Medium-chain-supplemented ketogenic diet versus control diet: plasma acylcarnitines of mice with A375 melanoma xenografts

Mice bearing A375 human melanoma xenografts were fed either a control diet or a ketogenic diet once their tumours were established. The ketogenic diet contained long-chain triglycerides supplemented with C8 and C10 medium-chain triglycerides. Medium-chain fats are absorbed directly and oxidised quickly, which strengthens ketosis. Plasma acylcarnitines were measured with a targeted assay.

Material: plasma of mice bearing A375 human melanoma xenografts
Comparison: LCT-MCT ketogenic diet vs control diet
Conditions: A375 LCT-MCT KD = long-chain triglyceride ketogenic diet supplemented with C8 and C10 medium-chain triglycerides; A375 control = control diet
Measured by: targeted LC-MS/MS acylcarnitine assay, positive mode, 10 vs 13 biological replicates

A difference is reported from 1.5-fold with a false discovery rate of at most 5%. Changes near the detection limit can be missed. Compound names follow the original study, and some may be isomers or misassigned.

Of 30 compounds tested, 15 were higher and none lower in “A375 LCT-MCT KD” than in “A375 control”.

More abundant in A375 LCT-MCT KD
CAR 4:0;OH: 3.2x, 10/10 agree, q=3e-09
CAR 10:0: 2.9x, 10/10 agree, q=4e-10
CAR 6:0;OH: 2.5x, 10/10 agree, q=6e-06
CAR DC5:0: 2.4x, 9/10 agree, q=0.0002
CAR 2:0: 2.3x, 10/10 agree, q=4e-10
CAR 18:0: 2.2x, 10/10 agree, q=3e-09
CAR DC5:0;3Me: 2.1x, 10/10 agree, q=5e-09
CAR 18:2: 1.8x, 10/10 agree, q=6e-06
CAR 3:0: 1.8x, 9/10 agree, q=0.001
CAR 20:4: 1.7x, 10/10 agree, q=3e-07
CAR 8:0: 1.7x, 10/10 agree, q=2e-05
CAR DC3:0: 1.6x, 9/10 agree, q=0.005
CAR 12:0;OH: 1.6x, 10/10 agree, q=8e-05
CAR 12:0: 1.5x, 10/10 agree, q=0.0003
CAR 18:0;OH: 1.5x, 10/10 agree, q=1e-05

Decanoyl- and octanoylcarnitine increase, matching the C8 and C10 fats added to the diet. 3-Hydroxybutyrylcarnitine shows the largest rise, in keeping with ketosis, and acetylcarnitine also increases. The changes are all increases, across short-, medium- and long-chain species.